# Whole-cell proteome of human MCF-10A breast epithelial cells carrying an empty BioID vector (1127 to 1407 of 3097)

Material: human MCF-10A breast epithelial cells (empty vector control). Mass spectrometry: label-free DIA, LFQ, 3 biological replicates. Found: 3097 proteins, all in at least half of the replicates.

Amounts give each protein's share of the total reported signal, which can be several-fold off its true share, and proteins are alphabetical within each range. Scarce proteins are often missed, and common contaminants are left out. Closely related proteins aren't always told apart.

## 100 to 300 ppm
gene,protein id,protein
ADSL,P30566,Adenylosuccinate lyase
AP2A2,O94973,AP-2 complex subunit alpha-2
ARL6IP5,O75915,PRA1 family protein 3
ATP5MK,Q96IX5,"ATP synthase F(0) complex subunit k, mitochondrial"
BRIX1,Q8TDN6,Ribosome biogenesis protein BRX1 homolog
CHCHD3,Q9NX63,MICOS complex subunit MIC19
CNN3,Q15417,Calponin-3
CNP,P09543,"2',3'-cyclic-nucleotide 3'-phosphodiesterase"
COLGALT1,Q8NBJ5,Procollagen galactosyltransferase 1
COMT,P21964,Catechol O-methyltransferase
CORO1B,Q9BR76,Coronin-1B
CP,P00450,Ceruloplasmin
CPSF6,Q16630,Cleavage and polyadenylation specificity factor subunit 6
CUL4B,Q13620,Cullin-4B
CYB5A,P00167,Cytochrome b5
DCTPP1,Q9H773,dCTP pyrophosphatase 1
DDX42,Q86XP3,ATP-dependent RNA helicase DDX42
DHCR7,Q9UBM7,7-dehydrocholesterol reductase
DIS3,Q9Y2L1,Exosome complex exonuclease RRP44
DNAJC7,Q99615,DnaJ homolog subfamily C member 7
EBNA1BP2,Q99848,Probable rRNA-processing protein EBP2
EIF1AX/EIF1AY,P47813,"Eukaryotic translation initiation factor 1A, X-chromosomal"
EIF3M,Q7L2H7,Eukaryotic translation initiation factor 3 subunit M
FAM162A,Q96A26,Protein FAM162A
FN1,P02751,Fibronectin
FXR1,P51114,RNA-binding protein FXR1
GSS,P48637,Glutathione synthetase
HEATR1,Q9H583,HEAT repeat-containing protein 1
HEXB,P07686,Beta-hexosaminidase subunit beta
INF2,Q27J81,Inverted formin-2
ITPA,Q9BY32,Inosine triphosphate pyrophosphatase
LAMA3,Q16787,Laminin subunit alpha-3
LAMP1,P11279,Lysosome-associated membrane glycoprotein 1
LBR,Q14739,Delta(14)-sterol reductase LBR
LIMA1,Q9UHB6,LIM domain and actin-binding protein 1
LPP,Q93052,Lipoma-preferred partner
MCM5,P33992,DNA replication licensing factor MCM5
METAP1,P53582,Methionine aminopeptidase 1
NDUFA5,Q16718,NADH dehydrogenase [ubiquinone] 1 alpha subcomplex subunit 5
NHERF1,O14745,Na(+)/H(+) exchange regulatory cofactor NHE-RF1
NIFK,Q9BYG3,MKI67 FHA domain-interacting nucleolar phosphoprotein
OSBP,P22059,Oxysterol-binding protein 1
OXCT1,P55809,"Succinyl-CoA:3-ketoacid coenzyme A transferase 1, mitochondrial"
PACSIN2,Q9UNF0,Protein kinase C and casein kinase substrate in neurons protein 2
PDS5A,Q29RF7,Sister chromatid cohesion protein PDS5 homolog A
PITPNB,P48739,Phosphatidylinositol transfer protein beta isoform
PLAA,Q9Y263,Phospholipase A-2-activating protein
PLOD3,O60568,Multifunctional procollagen lysine hydroxylase and glycosyltransferase LH3
POR,P16435,NADPH--cytochrome P450 reductase
PPID,Q08752,Peptidyl-prolyl cis-trans isomerase D
PPIF,P30405,"Peptidyl-prolyl cis-trans isomerase F, mitochondrial"
PSMB2,P49721,Proteasome subunit beta type-2
RAB3GAP2,Q9H2M9,Rab3 GTPase-activating protein non-catalytic subunit
RAE1,P78406,mRNA export factor RAE1
RBM4,Q9BWF3,RNA-binding protein 4
RPL38,P63173,Large ribosomal subunit protein eL38
SAR1A,Q9NR31,Small COPII coat GTPase SAR1A
SEC61A1,P61619,Protein transport protein Sec61 subunit alpha isoform 1
SEC63,Q9UGP8,Translocation protein SEC63 homolog
SLC16A1,P53985,Monocarboxylate transporter 1
SLC25A11,Q02978,Mitochondrial 2-oxoglutarate/malate carrier protein
SLC25A13,Q9UJS0,"Electrogenic aspartate/glutamate antiporter SLC25A13, mitochondrial"
SMARCA5,O60264,SWI/SNF-related matrix-associated actin-dependent regulator of chromatin subfamily A member 5
SMNDC1,O75940,Survival of motor neuron-related-splicing factor 30
SNRPF,P62306,Small nuclear ribonucleoprotein F
SNRPG/SNRPGP15,P62308,Small nuclear ribonucleoprotein G
SSR4,P51571,Translocon-associated protein subunit delta
STK24,Q9Y6E0,Serine/threonine-protein kinase 24
SUCLA2,Q9P2R7,"Succinate--CoA ligase [ADP-forming] subunit beta, mitochondrial"
TCEA1,P23193,Transcription elongation factor A protein 1
TJP2,Q9UDY2,Tight junction protein 2
TPD52L1,Q16890,Tumor protein D53
TPP2,P29144,Tripeptidyl-peptidase 2
TTC1,Q99614,Tetratricopeptide repeat protein 1
TUBB4A,P04350,Tubulin beta-4A chain
U2SURP,O15042,U2 snRNP-associated SURP motif-containing protein
UFM1,P61960,Ubiquitin-fold modifier 1
USP7,Q93009,Ubiquitin carboxyl-terminal hydrolase 7
VASP,P50552,Vasodilator-stimulated phosphoprotein
VPS4B,O75351,Vacuolar protein sorting-associated protein 4B
ZNF207,O43670,BUB3-interacting and GLEBS motif-containing protein ZNF207

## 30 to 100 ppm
gene,protein id,name
AHCYL1,O43865,S-adenosylhomocysteine hydrolase-like protein 1
ARL8B,Q9NVJ2,ADP-ribosylation factor-like protein 8B
ATAD1,Q8NBU5,Outer mitochondrial transmembrane helix translocase
ATP5IF1,Q9UII2,"ATPase inhibitor, mitochondrial"
B2M,P61769,Beta-2-microglobulin
BAG6,P46379,Large proline-rich protein BAG6
BAIAP2,Q9UQB8,BAR/IMD domain-containing adapter protein 2
BCCIP,Q9P287,BRCA2 and CDKN1A-interacting protein
BLMH,Q13867,Bleomycin hydrolase
BROX,Q5VW32,BRO1 domain-containing protein BROX
CAB39,Q9Y376,Calcium-binding protein 39
CAPZA2,P47755,F-actin-capping protein subunit alpha-2
CAT,P04040,Catalase
CCDC124,Q96CT7,Coiled-coil domain-containing protein 124
CERS2,Q96G23,Ceramide synthase 2
CHTOP,Q9Y3Y2,Chromatin target of PRMT1 protein
CIAPIN1,Q6FI81,Anamorsin
CLTA,P09496,Clathrin light chain A
CLUH,O75153,Clustered mitochondria protein homolog
CMBL,Q96DG6,Carboxymethylenebutenolidase homolog
COPS8,Q99627,COP9 signalosome complex subunit 8
COX6B1,P14854,Cytochrome c oxidase subunit 6B1
COX7A2,P14406,"Cytochrome c oxidase subunit 7A2, mitochondrial"
CPD,O75976,Carboxypeptidase D
CPT2,P23786,"Carnitine O-palmitoyltransferase 2, mitochondrial"
CRYBG1,Q9Y4K1,Beta/gamma crystallin domain-containing protein 1
CRYZ,Q08257,Quinone oxidoreductase
CSTF2,P33240,Cleavage stimulation factor subunit 2
CTPS1,P17812,CTP synthase 1
CYFIP1,Q7L576,Cytoplasmic FMR1-interacting protein 1
DAD1,P61803,Dolichyl-diphosphooligosaccharide--protein glycosyltransferase subunit DAD1
DAP3,P51398,Small ribosomal subunit protein mS29
DAZAP1,Q96EP5,DAZ-associated protein 1
DDAH1,O94760,"N(G),N(G)-dimethylarginine dimethylaminohydrolase 1"
DDX19A,Q9NUU7,ATP-dependent RNA helicase DDX19A
DRG1,Q9Y295,Developmentally-regulated GTP-binding protein 1
DUSP23,Q9BVJ7,Dual specificity protein phosphatase 23
DYNC1LI1,Q9Y6G9,Cytoplasmic dynein 1 light intermediate chain 1
DYNLRB1,Q9NP97,Dynein light chain roadblock-type 1
EDC4,Q6P2E9,Enhancer of mRNA-decapping protein 4
EFHD2,Q96C19,EF-hand domain-containing protein D2
EIF3H,O15372,Eukaryotic translation initiation factor 3 subunit H
EIF4EBP1,Q13541,Eukaryotic translation initiation factor 4E-binding protein 1
FAM98B,Q52LJ0,Protein FAM98B
GBE1,Q04446,"1,4-alpha-glucan-branching enzyme"
GDI1,P31150,Rab GDP dissociation inhibitor alpha
GIT1,Q9Y2X7,ARF GTPase-activating protein GIT1
GMFB,P60983,Glia maturation factor beta
GNAI3,P08754,Guanine nucleotide-binding protein G(i) subunit alpha-3
GNB2,P62879,Guanine nucleotide-binding protein G(I)/G(S)/G(T) subunit beta-2
GORASP2,Q9H8Y8,Golgi reassembly-stacking protein 2
GRSF1,Q12849,G-rich sequence factor 1
GRWD1,Q9BQ67,Glutamate-rich WD repeat-containing protein 1
GTPBP4,Q9BZE4,GTP-binding protein 4
HACD3,Q9P035,Very-long-chain (3R)-3-hydroxyacyl-CoA dehydratase 3
HEBP2,Q9Y5Z4,Heme-binding protein 2
HECTD4,Q9Y4D8,Probable E3 ubiquitin-protein ligase HECTD4
HIBCH,Q6NVY1,"3-hydroxyisobutyryl-CoA hydrolase, mitochondrial"
HM13,Q8TCT9,Signal peptide peptidase
HSD17B12,Q53GQ0,Very-long-chain 3-oxoacyl-CoA reductase
IDH3G,P51553,"Isocitrate dehydrogenase [NAD] subunit gamma, mitochondrial"
IGF2BP2,Q9Y6M1,Insulin-like growth factor 2 mRNA-binding protein 2
IMPDH1,P20839,Inosine-5'-monophosphate dehydrogenase 1
IRF2BP2,Q7Z5L9,Interferon regulatory factor 2-binding protein 2
ISOC1,Q96CN7,Isochorismatase domain-containing protein 1
ITGA2,P17301,Integrin alpha-2
ITGA3,P26006,Integrin alpha-3
IVD,P26440,"Isovaleryl-CoA dehydrogenase, mitochondrial"
LAMP2,P13473,Lysosome-associated membrane glycoprotein 2
LAMTOR5,O43504,Ragulator complex protein LAMTOR5
LSM3,P62310,U6 snRNA-associated Sm-like protein LSm3
LSM4,Q9Y4Z0,U6 snRNA-associated Sm-like protein LSm4
LUC7L3,O95232,Luc7-like protein 3
LYPLA1,O75608,Acyl-protein thioesterase 1
LYPLA2,O95372,Acyl-protein thioesterase 2
MAVS,Q7Z434,Mitochondrial antiviral-signaling protein
MCCC2,Q9HCC0,"Methylcrotonoyl-CoA carboxylase beta chain, mitochondrial"
MCM2,P49736,DNA replication licensing factor MCM2
MCM6,Q14566,DNA replication licensing factor MCM6
MCMBP,Q9BTE3,Mini-chromosome maintenance complex-binding protein
ME1,P48163,NADP-dependent malic enzyme
MEAK7,Q6P9B6,MTOR-associated protein MEAK7
MGST3,O14880,"Glutathione S-transferase 3, mitochondrial"
MIX23,Q4VC31,Protein MIX23
MOGS,Q13724,Mannosyl-oligosaccharide glucosidase
MRE11,P49959,Double-strand break repair protein MRE11
MRPS27,Q92552,Small ribosomal subunit protein mS27
MRPS7,Q9Y2R9,Small ribosomal subunit protein uS7m
MTA2,O94776,Metastasis-associated protein MTA2
NCLN,Q969V3,BOS complex subunit NCLN
NDUFA10,O95299,"NADH dehydrogenase [ubiquinone] 1 alpha subcomplex subunit 10, mitochondrial"
NDUFA12,Q9UI09,NADH dehydrogenase [ubiquinone] 1 alpha subcomplex subunit 12
NDUFA9,Q16795,"NADH dehydrogenase [ubiquinone] 1 alpha subcomplex subunit 9, mitochondrial"
NDUFAF2,Q8N183,NADH dehydrogenase [ubiquinone] 1 alpha subcomplex assembly factor 2
NDUFB10,O96000,NADH dehydrogenase [ubiquinone] 1 beta subcomplex subunit 10
NDUFB11,Q9NX14,"NADH dehydrogenase [ubiquinone] 1 beta subcomplex subunit 11, mitochondrial"
NDUFS6,O75380,"NADH dehydrogenase [ubiquinone] iron-sulfur protein 6, mitochondrial"
NGDN,Q8NEJ9,Neuroguidin
NIT2,Q9NQR4,Omega-amidase NIT2
NMT1,P30419,Glycylpeptide N-tetradecanoyltransferase 1
NOMO3/NOMO2,P69849,BOS complex subunit NOMO3
NT5DC1,Q5TFE4,5'-nucleotidase domain-containing protein 1
NUP155,O75694,Nuclear pore complex protein Nup155
NUP214,P35658,Nuclear pore complex protein Nup214
NUP98,P52948,Nuclear pore complex protein Nup98-Nup96
OSBPL8,Q9BZF1,Oxysterol-binding protein-related protein 8
OXSR1,O95747,Serine/threonine-protein kinase OSR1
PABPN1,Q86U42,Polyadenylate-binding protein 2
PCCA,P05165,"Propionyl-CoA carboxylase alpha chain, mitochondrial"
PDCD10,Q9BUL8,Programmed cell death protein 10
PDCD11,Q14690,Protein RRP5 homolog
PDCD6,O75340,Programmed cell death protein 6
PDHX,O00330,"Pyruvate dehydrogenase protein X component, mitochondrial"
PES1,O00541,Pescadillo homolog
PFDN1,O60925,Prefoldin subunit 1
PGAM5,Q96HS1,"Serine/threonine-protein phosphatase PGAM5, mitochondrial"
PGRMC2,O15173,Membrane-associated progesterone receptor component 2
PLOD2,O00469,"Procollagen-lysine,2-oxoglutarate 5-dioxygenase 2"
POFUT1,Q9H488,GDP-fucose protein O-fucosyltransferase 1
POP1,Q99575,Ribonucleases P/MRP protein subunit POP1
PPAT,Q06203,Amidophosphoribosyltransferase
PPL,O60437,Periplakin
PPME1,Q9Y570,Protein phosphatase methylesterase 1
PPP1CB,P62140,Serine/threonine-protein phosphatase PP1-beta catalytic subunit
PRPF6,O94906,Pre-mRNA-processing factor 6
PSMB3,P49720,Proteasome subunit beta type-3
PSMD8,P48556,26S proteasome non-ATPase regulatory subunit 8
PTCD3,Q96EY7,Small ribosomal subunit protein mS39
PTPN11,Q06124,Tyrosine-protein phosphatase non-receptor type 11
PYM1,Q9BRP8,Partner of Y14 and mago
QDPR,P09417,Dihydropteridine reductase
RABGGTA,Q92696,Geranylgeranyl transferase type-2 subunit alpha
RALY,Q9UKM9,RNA-binding protein Raly
RAP1GDS1,P52306,Rap1 GTPase-GDP dissociation stimulator 1
RECQL,P46063,ATP-dependent DNA helicase Q1
REEP5,Q00765,Receptor expression-enhancing protein 5
RMDN3,Q96TC7,Regulator of microtubule dynamics protein 3
RNPS1,Q15287,RNA-binding protein with serine-rich domain 1
RO60,P10155,RNA-binding protein RO60
RRS1,Q15050,Ribosome biogenesis regulatory protein homolog
RTN3,O95197,Reticulon-3
RUFY1,Q96T51,RUN and FYVE domain-containing protein 1
SAMM50,Q9Y512,Sorting and assembly machinery component 50 homolog
SCRIB,Q14160,Protein scribble homolog
SEC22B,O75396,Vesicle-trafficking protein SEC22b
SEC23A,Q15436,Protein transport protein Sec23A
SEC23B,Q15437,Protein transport protein Sec23B
SEC23IP,Q9Y6Y8,SEC23-interacting protein
SEC24C,P53992,Protein transport protein Sec24C
SEPTIN8,Q92599,Septin-8
SETX,Q7Z333,Probable helicase senataxin
SF3A2,Q15428,Splicing factor 3A subunit 2
SHC1,P29353,SHC-transforming protein 1
SMC2,O95347,Structural maintenance of chromosomes protein 2
SMC4,Q9NTJ3,Structural maintenance of chromosomes protein 4
SNW1,Q13573,SNW domain-containing protein 1
SNX27,Q96L92,Sorting nexin-27
SNX6,Q9UNH7,Sorting nexin-6
SPR,P35270,Sepiapterin reductase
SRP14,P37108,Signal recognition particle 14 kDa protein
SRPK2,P78362,SRSF protein kinase 2
SRPRB,Q9Y5M8,Signal recognition particle receptor subunit beta
SRRM1,Q8IYB3,Serine/arginine repetitive matrix protein 1
ST14,Q9Y5Y6,Suppressor of tumorigenicity 14 protein
STOM,P27105,Stomatin
SUMO2,P61956,Small ubiquitin-related modifier 2
SUN2,Q9UH99,SUN domain-containing protein 2
SURF4,O15260,Surfeit locus protein 4
SYAP1,Q96A49,Synapse-associated protein 1
SYPL1,Q16563,Synaptophysin-like protein 1
TACC2,O95359,Transforming acidic coiled-coil-containing protein 2
TECR,Q9NZ01,Very-long-chain enoyl-CoA reductase
TFRC,P02786,Transferrin receptor protein 1
THOC3,Q96J01,THO complex subunit 3
TIAL1,Q01085,Nucleolysin TIAR
TIMM13,Q9Y5L4,Mitochondrial import inner membrane translocase subunit Tim13
TIMM50,Q3ZCQ8,Mitochondrial import inner membrane translocase subunit TIM50
TIMM9,Q9Y5J7,Mitochondrial import inner membrane translocase subunit Tim9
TIMP1,P01033,Metalloproteinase inhibitor 1
TJP1,Q07157,Tight junction protein 1
TMED2,Q15363,Transmembrane emp24 domain-containing protein 2
TMT1A,Q9H8H3,Thiol S-methyltransferase TMT1A
TOMM34,Q15785,Mitochondrial import receptor subunit TOM34
TOR1AIP2,Q8NFQ8,Torsin-1A-interacting protein 2
TRMT112,Q9UI30,Multifunctional methyltransferase subunit TRM112-like protein
TUBG1/TUBG2,P23258,Tubulin gamma-1 chain
TWF1,Q12792,Twinfilin-1
TXLNA,P40222,Alpha-taxilin
TXNDC12,O95881,Thioredoxin domain-containing protein 12
UBE2M,P61081,NEDD8-conjugating enzyme Ubc12
UBR4,Q5T4S7,E3 ubiquitin-protein ligase UBR4
UBTF,P17480,Nucleolar transcription factor 1
UMPS,P11172,Uridine 5'-monophosphate synthase
VAPB,O95292,Vesicle-associated membrane protein-associated protein B/C
VBP1,P61758,Prefoldin subunit 3
VPS26A,O75436,Vacuolar protein sorting-associated protein 26A
WDR12,Q9GZL7,Ribosome biogenesis protein WDR12
WDR77,Q9BQA1,Methylosome protein WDR77
XPNPEP1,Q9NQW7,Xaa-Pro aminopeptidase 1
YAP1,P46937,Transcriptional coactivator YAP1